== SCO2021 – DUF541 domain-containing protein, Streptomyces coelicolor ==

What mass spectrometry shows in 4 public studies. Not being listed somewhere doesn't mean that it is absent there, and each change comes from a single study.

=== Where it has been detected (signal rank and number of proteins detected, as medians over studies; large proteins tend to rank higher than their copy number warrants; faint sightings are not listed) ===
* cultured cells [no. 860 of 2000 (3 studies, 170 to 1200)]

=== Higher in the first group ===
* 65 h vs 33 h after inoculation (after vs before phosphate depletion), in mycelium of Streptomyces coelicolor M1152 from batch fermentations: quantified only in M1152 65 h (n=3)

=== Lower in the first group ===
* strain 2H1I vs wild type, in Streptomyces coelicolor colonies grown on SFM agar: 2.6x (n=3)
* strain 9H1A vs wild type, in Streptomyces coelicolor colonies grown on SFM agar: 3.3x (n=3)